**Rattus norvegicus Glutaminase kidney isoform, mitochondrial (Gls) [P13264]**

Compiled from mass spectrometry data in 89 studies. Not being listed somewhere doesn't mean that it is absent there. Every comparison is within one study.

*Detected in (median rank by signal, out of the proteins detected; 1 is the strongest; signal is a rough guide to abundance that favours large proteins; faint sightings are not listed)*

- INS-1 cells  #160 of 5000 (1 study)
- INS-1E cells  #220 of 6300 (2 studies, 140 to 290)
- frontal cortex  #210 of 5800 (2 studies, 170 to 260)
- hippocampus  #200 of 4000 (11 studies, middle half 160 to 270)
- neocortex  #210 of 3300 (1 study)
- cerebellum molecular layer  #290 of 5100 (1 study)
- neurointermediate lobe of pituitary  #350 of 7400 (2 studies, 240 to 460)
- cerebellar white matter  #290 of 4900 (1 study)
- lateral septum  #260 of 3800 (1 study)
- brain  #250 of 3200 (9 studies, middle half 170 to 330)
- medial prefrontal cortex  #300 of 4500 (1 study)
- nucleus accumbens  #390 of 5900 (2 studies, 260 to 530)
- medial amygdala  #350 of 4500 (1 study)
- cerebral cortex  #360 of 3900 (1 study)
- bone marrow mesenchymal stromal cells  #550 of 7300 (1 study)
- RCS cells  #380 of 3400 (1 study)
- kidney tubules  #550 of 5900 (1 study)
- INS-1 832/13 cells  #430 of 3200 (1 study)
- visual cortex  #340 of 1900 (1 study)
- spinal cord  #620 of 5500 (4 studies, 410 to 1000)
- kidney  #570 of 4000 (6 studies, 290 to 830)
- R28 cells  #620 of 4200 (1 study)
- ovary  #500 of 2400 (1 study)
- cultured neuronal cells  #830 of 6300 (1 study)
- retina  #280 of 690 (1 study)
- glomerulus  #850 of 6200 (1 study)
- trigeminal ganglion  #780 of 4800 (1 study)
- NR8383 cells  #910 of 6000 (1 study)
- cortical neurons  #700 of 3300 (2 studies, 220 to 1200)
- cardiomyocyte-neuron co-culture  #630 of 2500 (1 study)
- spinal dorsal horn  #520 of 1700 (1 study)
- cardiac fibroblasts  #750 of 2800 (1 study)
- cardiomyocytes  #970 of 3500 (4 studies, 680 to 1700)
- astrocytes  #1000 of 3700 (1 study)
- primitive heart tube  #1500 of 7100 (1 study)
- atrial cardiomyocytes  #1200 of 4400 (1 study)
- thymus  #1200 of 3800 (1 study)
- left atrium  #1500 of 5600 (1 study)
- right atrium  #1600 of 5700 (1 study)
- liver  #1200 of 3300 (5 studies, 1100 to 1900)
- cochlea  #1100 of 2000 (1 study)
- right ventricle  #1900 of 5300 (1 study)
- left ventricle  #1900 of 5400 (1 study)
- spleen  #1400 of 2600 (1 study)
- lung  #2200 of 5100 (3 studies, 1600 to 2500)
- heart primordium  #2600 of 7200 (1 study)
- PC12 cells  #1900 of 3700 (2 studies, 1100 to 2700)
- heart  #2300 of 4400 (5 studies, 1900 to 3000)
- heart left ventricle  #2200 of 3400 (3 studies, 1300 to 2300)
- Sertoli cells  #2500 of 4400 (1 study)
- testis  #2600 of 4200 (2 studies, 1600 to 3600)

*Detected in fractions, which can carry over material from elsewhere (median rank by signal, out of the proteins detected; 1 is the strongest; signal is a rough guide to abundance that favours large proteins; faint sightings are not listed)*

- INS-1E cells, membranes  #49 of 9300 (1 study)
- prefrontal cortex, synaptosomes  #41 of 1800 (1 study)
- prefrontal cortex, cytosol  #40 of 1200 (2 studies, 40 to 41)
- frontal cortex, synaptosomes  #110 of 6700 (1 study)
- hippocampus, synaptoneurosomes  #100 of 3800 (1 study)
- cultured neurons, membranes  #120 of 2300 (1 study)
- cardiomyocytes, membranes and myofilaments  #140 of 1500 (1 study)
- prefrontal cortex, non-synaptic mitochondria  #120 of 960 (1 study)
- prefrontal cortex, synaptosol  #120 of 850 (1 study)
- striatum, membranes  #220 of 2400 (1 study)
- INS-1E cells, nucleus  #550 of 9300 (1 study)
- hippocampus, synaptosomes  #440 of 2100 (1 study)

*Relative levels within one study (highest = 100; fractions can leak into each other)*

- brain 100, kidney 36, spleen 5, skeletal muscle 5, down to testis 3
- kidney 100, skeletal muscle 23, lung 17, testis 10
- fractions of INS-1E cells: membranes 100, whole 44, nucleus 20, cytoplasm 1

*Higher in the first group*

- 3 days of differentiation vs undifferentiated myoblasts, in membrane-enriched fraction of rat L6 myoblast cell line differentiated into myotubes: 1.4× (n=3)
- 7-day myotubes vs undifferentiated myoblasts, in membrane-enriched fraction of rat L6 myoblast cell line differentiated into myotubes: 1.6× (n=3)

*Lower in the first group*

- angiotumoroid (tumor cells plus microvascular fragments) vs microvascular fragment spheroid, in angiotumoroids of primary rat breast tumor cells co-cultured with adipose-derived microvascular fragments in low-attachment culture vs spheroids of rat adipose-derived microvascular fragments grown in low-attachment culture: 1.6× (n=4)
- MCAO with 14 days reperfusion vs sham, in right cerebral cortex of adult rats: 1.8× (n=4)

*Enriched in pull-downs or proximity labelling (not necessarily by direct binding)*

- AKAP2 immunoprecipitation vs control IgG, in anti-AKAP2 immunoprecipitations from primary rat cardiac fibroblasts: quantified only in AKAP2 IP (n=3)

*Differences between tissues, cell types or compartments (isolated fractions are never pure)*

- brain vs liver, in Rattus norvegicus: quantified only in brain (n=3)
- cytoplasm vs total lysate, in Rattus norvegicus INS-1E cells: 66× lower (n=3)
- membrane fraction vs total lysate, in Rattus norvegicus INS-1E cells: 1.8× higher (n=3)
- nucleus vs total lysate, in Rattus norvegicus INS-1E cells: 2.3× lower (n=3)
- kidney vs lung, in Rattus norvegicus: 9.2× higher (n=8, technical repeats)
- kidney vs liver, in Rattus norvegicus: quantified only in kidney (n=3)
- tubules vs glomeruli, after ex vivo perifusion, in Rattus norvegicus: 2.1× higher (n=3)
- lung vs kidney, in Rattus norvegicus: 6.1× lower (n=4)
- leg muscle vs kidney, in Rattus norvegicus: 4.1× lower (n=4)
- testis vs kidney, in Rattus norvegicus: 9.9× lower (n=4)